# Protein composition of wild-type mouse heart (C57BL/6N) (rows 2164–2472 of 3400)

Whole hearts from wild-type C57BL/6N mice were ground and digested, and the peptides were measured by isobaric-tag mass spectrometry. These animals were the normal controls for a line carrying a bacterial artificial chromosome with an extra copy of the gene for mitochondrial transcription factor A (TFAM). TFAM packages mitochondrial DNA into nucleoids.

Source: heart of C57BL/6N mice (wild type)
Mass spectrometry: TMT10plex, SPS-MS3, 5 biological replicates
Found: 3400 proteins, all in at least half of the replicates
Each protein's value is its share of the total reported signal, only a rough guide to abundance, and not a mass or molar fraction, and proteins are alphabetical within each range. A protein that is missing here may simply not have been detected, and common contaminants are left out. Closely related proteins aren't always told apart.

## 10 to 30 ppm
2310022A10Rik
Abcf3
Abhd18
Ablim3
Acbd6
Acot11
Acss2
Actr1b
Adgrf5
Agt
Ahsa2
Akt2
Alad
Alkbh3
Alpl
Angptl2
Anks1a
Antxr2
Ap1m1
Ap2s1
Apmap
Araf
Arhgap12
Arhgap31
Arhgef12
Arl8b
Arpc1a
Atl2
Atp6v0a1
Aven
Bag1
Bag5
Bcas3
Bod1
Brk1
Brox
Bst2
Btf3l4
C5
Cacna1c
Camk1
Casc3
Cc2d1a
Ccdc9b
Cdc34
Cdc37l1
Cdk5
Cfhr4
Chac2
Chchd10
Chchd5
Chmp2b
Chmp7
Ciao3
Cilp
Cma1
Cmc2
Cnst
Comp
Copg2
Cops6
Cox10
Cox7a2l
Cpn2
Csdc2
Csnk1a1
Csnk1e
Ctsl
Cuedc2
Cul2
D2hgdh
Daam1
Dap3
Dcakd
Dctpp1
Dcun1d1
Dguok
Diablo
Dis3l2
Dmxl1
Dnajb5
Dnajc10
Dohh
Drg1
Dtymk
Ecm1
Egln1
Eif2b2
Eif2b4
Eif2d
Eif3m
Eif4e3
Elac2
Eng
Epdr1
Epn2
Exog
Fam114a2
Fam174b
Fam98b
Fbln1
Foxred1
Galm
Gar1
Gatc
Gcat
Gga2
Ggps1
Gls
Gnas
Gngt2
Golga1
Gopc
Gosr2
Gpld1
Gpx7
Gucy1b1
H3-3a/H3-5
Habp4
Hemk2
Hsbp1
Igfbp5
Ighg2c
Igkv5-39
Igkv6-13
Il1rap
Impa2
Irf2bp2
Isoc2a
Itih5
Iws1
Kank1
Kif1b
Kif21a
Kif2a
Klc2
Klhl31
L3hypdh
Lamp2
Lamtor2
Lman2
Lrrc1
Lrrc57
Lsm8
Lyrm1
Lyrm2
Macf1
Map7
Mapk8ip3
Mapkapk3
Mark3
Mast2
Mast4
Matn2
Mcc
Mcpt4
Mknk1
Mkrn2
Mlf2
Mocs3
Morf4l1
Mrpl24
Mrpl35
Mrpl38
Mrpl4
Mrps10
Mrps11
Mrps18b
Mrps24
Mrps27
Mrps33
Mtfmt
Mto1
Naalad2
Ncln
Neb
Nedd4l
Nek9
Nemf
Nfib
Nif3l1
Nifk
Nt5c2
Ntpcr
Nudt13
Nudt4
Oard1
Oga
Ogfr
Osbpl1a
Osbpl9
Otud7b
Pafah1b2
Pak1
Pcmtd1
Pcyox1
Pdcd6
Pde4dip
Pdp2
Pelo
Pgpep1
Phkg1
Pkig
Plcb3
Plcg1
Plod1
Polr2d
Ppih
Ppme1
Ppp1r11
Ppp1r3d
Ppp3r1
Ppp6c
Prep
Prkab1
Prkag1
Prorp
Psmb5
Psmb6
Ptbp2
Pter
Ptk2
Ptpn23
Pts
QNG1
Qrich1
Qsox1
Rab1a
Ralgapb
Rasal2
Rbfa
Rbms1
Rbpms2
Rdh13
Rgcc
Rgl2
Riok3
Rlf
Rnaset2b/Rnaset2a
Rnf123
Rpap3
Rpe
Rpia
S100a16
Scrib
Scrn1
Sdhaf1
Sdhaf4
Selenom
Septin4
Septin5
Setd3
Setd7
Sirt3
Slc12a4
Smim12
Smtn
Snap23
Snap47
Snap91
Spin1
Srf
Srp19
Stab1
Stam
Stk38l
Stxbp1
Sugp2
Surf1
Tatdn1
Tax1bp3
Tbc1d5
Tbcc
Tbce
Tbcel
Tbl2
Tbrg4
Them4
Thnsl1
Timm17a
Tll2/Bmp1
Tmem143
Tmlhe
Tmod2
Tomm5
Tp53bp1
Trabd
Trafd1
Trim3
Trmu
Ttc1
Tubb3
Uaca
Ubap1
Uck1
Uqcc4
Usp10
Usp13
Vps13a
Vps26b
Vps45
Wdr5
Wnk2
Ythdf3
Zbtb20
Zfp292
Zmym6
Znf512
Znrd2